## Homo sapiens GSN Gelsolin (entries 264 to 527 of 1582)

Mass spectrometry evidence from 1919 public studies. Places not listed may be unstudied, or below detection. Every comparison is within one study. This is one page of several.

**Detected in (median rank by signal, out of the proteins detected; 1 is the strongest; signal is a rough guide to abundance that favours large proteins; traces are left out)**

- HFFF-TERT fibroblasts (Homo sapiens with human cytomegalovirus) [no. 180 of 5800 (1 study)]
- lymph node perfusate [no. 94 of 1500 (1 study)]
- mature scar [no. 92 of 1400 (1 study)]
- peritoneum [no. 44 of 320 (1 study)]
- adrenal medulla [no. 120 of 2400 (1 study)]
- gastric tumor stroma [no. 97 of 1500 (1 study)]
- appendix [no. 110 of 2000 (1 study)]
- high-grade glioma [no. 150 of 3500 (2 studies, 78 to 210)]
- sweat [no. 76 of 920 (2 studies, 72 to 79)]
- myospheres [no. 120 of 2500 (1 study)]
- MFM223 and MDA-MB-231 cells [no. 210 of 6900 (1 study)]
- substantia nigra [no. 140 of 3200 (4 studies, 120 to 280)]
- esophagus [no. 130 of 2800 (6 studies, 110 to 180)]
- oocytes [no. 110 of 1900 (1 study)]
- follicular fluid [no. 62 of 590 (2 studies, 59 to 66)]
- renal proximal tubular epithelial cells [no. 220 of 7500 (1 study)]
- renal proximal tubular epithelial cells (Homo sapiens with BK polyomavirus) [no. 220 of 7500 (1 study)]
- valve interstitial cells [no. 230 of 7600 (1 study)]
- placental villi (Homo sapiens with Zika virus) [no. 150 of 3200 (1 study)]
- cord blood plasma [no. 32 of 150 (1 study)]
- ovary [no. 160 of 3600 (2 studies, 150 to 160)]
- frontal cortex [no. 160 of 3500 (6 studies, 110 to 230)]
- chorionic villi [no. 89 of 1100 (2 studies, 86 to 92)]
- glomeruli [no. 66 of 610 (4 studies, 40 to 120)]
- visceral adipose tissue [no. 130 of 2300 (3 studies, 46 to 130)]
- dorsolateral prefrontal cortex [no. 140 of 2800 (1 study)]
- CD34+ hematopoietic stem/progenitor cells [no. 220 of 7000 (1 study)]
- small airway [no. 140 of 2600 (1 study)]
- synovial fluid [no. 48 of 310 (3 studies, 46 to 65)]
- myocardium [no. 140 of 2800 (1 study)]
- epidermis [no. 120 of 1900 (5 studies, 69 to 500)]
- foreskin fibroblasts [no. 150 of 3000 (3 studies, 69 to 150)]
- maternal-fetal contact region [no. 96 of 1200 (1 study)]
- seroma fluid [no. 40 of 210 (1 study)]
- bone marrow-derived mesenchymal stromal cells [no. 71 of 650 (1 study)]
- skin fibroblasts [no. 180 of 4100 (9 studies, middle half 110 to 300)]
- thyroid [no. 120 of 1900 (3 studies, 100 to 340)]
- gingiva [no. 110 of 1400 (1 study)]
- seminal vesicle [no. 120 of 1800 (1 study)]
- vertebral bone marrow [no. 79 of 760 (1 study)]
- KG-1a cells [no. 220 of 6000 (1 study)]
- HFF-1 cells [no. 200 of 4700 (4 studies, 100 to 480)]
- LX-2 cells [no. 250 of 7300 (2 studies)]
- epidermal keratinocytes [no. 160 of 2900 (3 studies, 90 to 1600)]
- cerebrospinal fluid (Homo sapiens with Streptococcus pneumoniae) [no. 37 of 160 (1 study)]
- cerebellum [no. 180 of 3700 (5 studies, 130 to 380)]
- leukemic stem/progenitor cells [no. 260 of 7800 (1 study)]
- bone marrow [no. 180 of 3800 (2 studies)]
- NCI-H1568 cells [no. 250 of 7200 (1 study)]
- sputum [no. 100 of 1200 (4 studies, 27 to 120)]
- urothelial cells [no. 260 of 7500 (1 study)]
- gastric tumor tissue [no. 120 of 1500 (1 study)]
- urothelial cells (Homo sapiens with BK polyomavirus) [no. 260 of 7500 (1 study)]
- proximal tubular epithelial cells [no. 240 of 6400 (1 study)]
- aortic smooth muscle cells [no. 220 of 5300 (1 study)]
- epidermis of skin equivalent [no. 180 of 3700 (1 study)]
- SGBS preadipocytes [no. 160 of 2600 (1 study)]
- esophageal epithelium [no. 150 of 2500 (1 study)]
- LS1034 cells [no. 270 of 7900 (1 study)]
- rectal cancer [no. 190 of 4000 (1 study)]
- kidney tubulointerstitium [no. 250 of 6800 (1 study)]
- kidney [no. 160 of 2700 (8 studies, middle half 100 to 250)]
- lung microvascular endothelial cells [no. 210 of 4600 (1 study)]
- endometrial organoids [no. 100 of 1100 (1 study)]
- AC16 cells (Homo sapiens with Severe acute respiratory syndrome coronavirus 2) [no. 210 of 4400 (1 study)]
- RERF-LC-KJ cells [no. 180 of 3300 (1 study)]
- skin tumor [no. 190 of 3500 (2 studies, 48 to 320)]
- myotubes [no. 160 of 2500 (3 studies, 62 to 210)]
- QH cells [no. 190 of 3500 (1 study)]
- dermal lymphatic endothelial cells [no. 220 of 4600 (1 study)]
- vertebra bone marrow [no. 240 of 5400 (1 study)]
- cerebellar white matter [no. 96 of 890 (1 study)]
- heart left ventricle [no. 180 of 3100 (5 studies, 96 to 300)]
- air-liquid interface bronchial epithelial cultures (Homo sapiens with Rhinovirus C) [no. 140 of 1900 (1 study)]
- hTERT-BJ-5ta fibroblasts [no. 160 of 2300 (1 study)]
- midbrain organoids [no. 220 of 4400 (2 studies, 90 to 340)]
- skin organoid epidermis [no. 280 of 7100 (1 study)]
- platelet-rich fibrin [no. 45 of 180 (1 study)]
- WM989-A6-G3 cells [no. 57 of 280 (1 study)]
- motor cortex [no. 190 of 3000 (1 study)]
- palmar fascia [no. 43 of 160 (1 study)]
- WM-266-4 cells [no. 170 of 2500 (1 study)]
- blood serum [no. 60 of 310 (37 studies, middle half 49 to 75)]
- bone marrow stromal stem cells [no. 210 of 3700 (1 study)]
- acute myeloid leukemia cells [no. 220 of 4300 (1 study)]
- saliva [no. 80 of 540 (15 studies, middle half 54 to 92)]
- cerebral cortex [no. 240 of 4600 (6 studies, 70 to 620)]
- MV4-11 cells [no. 290 of 6700 (5 studies, 140 to 1200)]
- iPSC-derived astrocytes [no. 290 of 6800 (4 studies, 46 to 410)]
- Calu-3 cells (Homo sapiens with Severe acute respiratory syndrome coronavirus 2) [no. 300 of 7400 (4 studies, 230 to 830)]
- CD34+ bone marrow cells [no. 230 of 4100 (1 study)]
- SK-MEL-2 cells [no. 290 of 6600 (1 study)]
- exhaled breath condensate [no. 59 of 270 (1 study)]
- BT-549 cells [no. 270 of 5900 (4 studies, 170 to 1200)]
- gastric tumor tissue immune cells [no. 140 of 1600 (1 study)]
- RPTEC/TERT1 cells [no. 200 of 2700 (1 study)]
- 3D intestinal model (Homo sapiens with Entamoeba histolytica) [no. 130 of 1200 (1 study)]
- MD55A3 cells [no. 330 of 7700 (1 study)]
- endothelial colony forming cells [no. 350 of 8300 (1 study)]
- A375 cells [no. 280 of 5500 (15 studies, middle half 88 to 460)]
- trophoblast stem cells [no. 270 of 5200 (2 studies, 80 to 470)]
- cancer-associated fibroblasts [no. 310 of 6700 (2 studies, 100 to 520)]
- blood plasma [no. 68 of 320 (78 studies, middle half 54 to 84)]
- kidney cortex [no. 220 of 3100 (3 studies, 160 to 240)]
- liver sinusoidal endothelial cells [no. 320 of 6800 (1 study)]
- aortic endothelial cells [no. 300 of 6100 (2 studies, 140 to 470)]
- cultured adipocytes [no. 300 of 6000 (1 study)]
- coronary artery endothelial cells [no. 250 of 3900 (4 studies, 170 to 320)]
- blood [no. 120 of 950 (3 studies, 64 to 580)]
- ERα-CALUX cells [no. 270 of 4700 (1 study)]
- articular cartilage middle zone [no. 41 of 110 (1 study)]
- cardiac endothelial cells [no. 360 of 8400 (1 study)]
- retina [no. 250 of 4100 (2 studies, 160 to 350)]
- MDA-MB-468 cells [no. 300 of 5600 (3 studies, 220 to 530)]
- U-87 MG cells [no. 290 of 5200 (4 studies, 250 to 1100)]
- dentin [no. 44 of 120 (1 study)]
- iPSC-derived midbrain progenitor cells [no. 330 of 6700 (1 study)]
- blood outgrowth endothelial cells [no. 370 of 8300 (1 study)]
- prefrontal cortex [no. 170 of 1600 (3 studies, 92 to 230)]
- cervix [no. 88 of 460 (1 study)]
- RD cells [no. 360 of 7700 (2 studies, 190 to 540)]
- peripheral blood leukocytes [no. 260 of 4100 (1 study)]
- iPSC-derived endothelial cells [no. 340 of 6700 (1 study)]
- DKFZ-BT66 cells [no. 320 of 5700 (1 study)]
- breast lobules [no. 120 of 900 (1 study)]
- fibroblasts [no. 320 of 5700 (6 studies, 87 to 960)]
- HUVEC [no. 320 of 6000 (7 studies, 200 to 1500)]
- AML cells [no. 320 of 5800 (4 studies, 88 to 2200)]
- inner limiting membrane [no. 110 of 670 (1 study)]
- keratinocytes [no. 270 of 4100 (6 studies, 98 to 490)]
- lung airway cells [no. 160 of 1500 (1 study)]
- skin epidermis [no. 66 of 240 (1 study)]
- cerebral arteries [no. 89 of 430 (1 study)]
- ARPE-19 cells [no. 350 of 6600 (2 studies, 270 to 430)]
- internal thoracic artery endothelial cells [no. 240 of 3000 (1 study)]
- bone marrow mesenchymal progenitor cells [no. 260 of 3500 (1 study)]
- 451Lu cells [no. 280 of 4000 (1 study)]
- U251 cells [no. 330 of 5400 (3 studies, 120 to 2700)]
- pancreas [no. 260 of 3600 (6 studies, 160 to 1100)]
- blastocyst [no. 340 of 5800 (1 study)]
- OVCAR-3 cells [no. 380 of 7300 (3 studies, 330 to 1200)]
- colorectal cancer organoids [no. 300 of 4600 (4 studies, 130 to 3100)]
- SNU-475 cells [no. 140 of 1000 (1 study)]
- olfactory neuroepithelial cells [no. 240 of 2900 (1 study)]
- intracranial artery [no. 93 of 420 (1 study)]
- abdominal aorta [no. 110 of 600 (1 study)]
- HaCaT cells (Homo sapiens with Human alphaherpesvirus 1) [no. 340 of 5800 (1 study)]
- mammary xenograft tumor (Homo sapiens with Mus musculus) [no. 410 of 8100 (1 study)]
- heart [no. 200 of 2000 (5 studies, 83 to 680)]
- cardiac microtissue [no. 260 of 3300 (1 study)]
- Panc-1 cells [no. 350 of 5900 (7 studies, 170 to 660)]
- kidney endothelial cells [no. 430 of 8500 (1 study)]
- SK-N-SH cells (Homo sapiens with Severe acute respiratory syndrome coronavirus 2) [no. 320 of 4600 (1 study)]
- exhaled breath condensate (Homo sapiens with Mycobacterium tuberculosis) [no. 73 of 240 (1 study)]
- lung endothelial cells [no. 430 of 8500 (1 study)]
- Hs 766T cells [no. 250 of 2700 (1 study)]
- SCC13 cells [no. 320 of 4400 (1 study)]
- embryo [no. 170 of 1200 (1 study)]
- 3D intestinal model [no. 160 of 1100 (1 study)]
- alveolar type 2 epithelial cells [no. 250 of 2600 (1 study)]
- RH36 cells [no. 320 of 4300 (1 study)]
- temporal lobe [no. 300 of 3800 (1 study)]
- liver endothelial cells [no. 460 of 8400 (1 study)]
- GSC456 glioblastoma stem cells [no. 420 of 7000 (1 study)]
- pheochromocytoma cells [no. 300 of 3600 (1 study)]
- trophectoderm stem cells [no. 280 of 3000 (1 study)]
- testicular peritubular cells [no. 250 of 2600 (2 studies, 150 to 360)]
- endometrial stromal cells [no. 180 of 1300 (1 study)]
- cerebellar cortex [no. 170 of 1100 (2 studies, 160 to 180)]
- iPSC-derived midbrain dopaminergic neurons [no. 420 of 6800 (2 studies, 260 to 580)]
- DKFZ-BT40 cells [no. 390 of 5600 (1 study)]
- ReN-derived astrocytes [no. 250 of 2300 (1 study)]
- sensorimotor cortex [no. 300 of 3200 (1 study)]
- jejunal enteroids [no. 430 of 6700 (1 study)]
- prostate cancer organoids [no. 440 of 7100 (1 study)]
- placenta [no. 210 of 1600 (3 studies, 180 to 260)]
- middle temporal gyrus [no. 300 of 3200 (1 study)]
- LOUCY cells [no. 320 of 3600 (1 study)]
- parietal cortex [no. 320 of 3700 (1 study)]
- UPMM2 cells [no. 290 of 3000 (1 study)]
- OMM2.3 cells [no. 300 of 3300 (1 study)]
- HSMM-C3 cells [no. 340 of 4100 (1 study)]
- MCF7 cells [no. 340 of 4200 (35 studies, middle half 150 to 940)]
- hepatic progenitor cells [no. 310 of 3400 (1 study)]
- bone marrow plasma cells [no. 350 of 4400 (2 studies, 190 to 510)]
- PANC-1 and stellate cell co-culture [no. 250 of 2200 (1 study)]
- blood plasma (Homo sapiens with Severe acute respiratory syndrome coronavirus 2) [no. 91 of 290 (1 study)]
- diffuse intrinsic pontine glioma cells [no. 270 of 2600 (1 study)]
- H4 cells [no. 380 of 5100 (1 study)]
- LPS141 cells [no. 440 of 6600 (1 study)]
- stem cell-derived cerebral organoids [no. 400 of 5600 (1 study)]
- DU145 cells [no. 420 of 6200 (2 studies, 150 to 700)]
- hepatocyte-like cells [no. 310 of 3300 (1 study)]
- liver perfusate [no. 71 of 170 (1 study)]
- dentate gyrus [no. 380 of 4900 (1 study)]
- bone marrow mesenchymal stem cells [no. 290 of 2900 (2 studies, 89 to 500)]
- occipital cortex [no. 340 of 3800 (1 study)]
- PLB-985 cells [no. 420 of 5900 (1 study)]
- NCM460 cells [no. 200 of 1300 (1 study)]
- tubulointerstitium [no. 200 of 1300 (1 study)]
- mobilized peripheral blood CD34+ cells [no. 510 of 8300 (1 study)]
- skeletal muscle fibers [no. 260 of 2200 (7 studies, 220 to 400)]
- GAMG cells [no. 470 of 7000 (2 studies, 320 to 620)]
- articular cartilage superficial zone [no. 62 of 120 (1 study)]
- monocytes (Homo sapiens with Zika virus) [no. 300 of 2800 (1 study)]
- cerebral organoids [no. 420 of 5400 (7 studies, 79 to 980)]
- bile [no. 260 of 2000 (2 studies, 230 to 280)]
- naive T cells [no. 420 of 5400 (1 study)]
- AGS cells [no. 420 of 5300 (3 studies, 380 to 560)]
- NCI-H838 cells [no. 320 of 3100 (1 study)]
- articular cartilage deep zone [no. 57 of 99 (1 study)]
- brain endothelial cells [no. 530 of 8500 (1 study)]
- OCI-AML2 cells [no. 450 of 6100 (1 study)]
- iPSC-derived skeletal muscle cells [no. 200 of 1200 (1 study)]
- adipose-derived stem cells [no. 320 of 3100 (1 study)]
- breast milk [no. 130 of 460 (1 study)]
- skeletal muscle interstitial fluid [no. 120 of 380 (1 study)]
- cortical organoids [no. 410 of 4900 (4 studies, 120 to 1200)]
- kidney organoids [no. 350 of 3500 (1 study)]
- Merkel cell carcinoma xenograft tumor (Homo sapiens with Mus musculus) [no. 610 of 11000 (1 study)]
- bone marrow leukemic blasts [no. 280 of 2200 (1 study)]
- Hs 578T cells [no. 450 of 5800 (1 study)]
- HBEC3-KT cells [no. 410 of 4600 (1 study)]
- A-498 cells [no. 520 of 7400 (1 study)]
- KGN cells [no. 390 of 4100 (3 studies, 230 to 620)]
- HGEK-16 gingival keratinocytes (Homo sapiens with Aggregatibacter actinomycetemcomitans) [no. 350 of 3300 (1 study)]
- 92-1 cells [no. 330 of 2900 (1 study)]
- soleus muscle [no. 420 of 4700 (2 studies, 190 to 640)]
- SNU-C5 cells (Homo sapiens with Escherichia coli) [no. 590 of 9100 (1 study)]
- umbilical cord blood [no. 290 of 2200 (1 study)]
- NIH:OVCAR-3 cells [no. 440 of 4900 (1 study)]
- NCH82 cells [no. 320 of 2600 (1 study)]
- iPSC-derived cardiomyocytes [no. 490 of 6000 (7 studies, 130 to 1100)]
- OMM2.5 cells [no. 370 of 3400 (1 study)]
- iPSC-derived neural cells [no. 580 of 8300 (1 study)]
- SiHa cells (Homo sapiens with Human papillomavirus type 16) [no. 400 of 3900 (1 study)]
- HPAC cells [no. 420 of 4300 (2 studies, 300 to 540)]
- SK-MEL-147 cells [no. 570 of 8000 (1 study)]
- tooth dentine [no. 70 of 120 (1 study)]
- right ventricle myocardium [no. 330 of 2600 (1 study)]
- brainstem organoids [no. 360 of 3000 (1 study)]
- hESC-derived organoids [no. 560 of 7200 (1 study)]
- SNU-C5 cells [no. 590 of 8000 (1 study)]
- MNT-1 cells [no. 500 of 5800 (2 studies, 480 to 520)]
- ovarian clear cell carcinoma cells [no. 520 of 6100 (1 study)]
- Burkitt lymphoma tumor [no. 460 of 4900 (1 study)]
- brain microvascular endothelial cells [no. 460 of 4900 (5 studies, 260 to 720)]
- intervertebral disc [no. 69 of 110 (1 study)]
- A375R cells [no. 500 of 5600 (1 study)]
- intestine [no. 320 of 2400 (2 studies, 250 to 400)]
- Ishikawa cells [no. 490 of 5400 (2 studies, 470 to 510)]
- duodenum [no. 240 of 1300 (2 studies, 240 to 250)]
- H441 cells [no. 590 of 7600 (3 studies, 310 to 1000)]
- ABC-1 cells [no. 390 of 3300 (1 study)]
- cervical squamous cell carcinoma cells [no. 540 of 6300 (1 study)]
- jejunal mucosa [no. 550 of 6400 (1 study)]
- SK-OV-3 cells [no. 450 of 4400 (4 studies, 240 to 670)]
- NCI-H1975 cells [no. 510 of 5500 (2 studies, 340 to 680)]
- skeletal muscle [no. 320 of 2100 (16 studies, middle half 270 to 390)]
- temporal cortex [no. 480 of 4800 (2 studies, 390 to 560)]
- left ventricle myocardium [no. 360 of 2700 (3 studies, 160 to 480)]
- ileal surface epithelium [no. 220 of 1100 (1 study)]
- MDA-MB-415 cells [no. 440 of 4000 (1 study)]
- HGEK-16 gingival keratinocytes (Homo sapiens with Aggregatibacter aphrophilus) [no. 400 of 3300 (1 study)]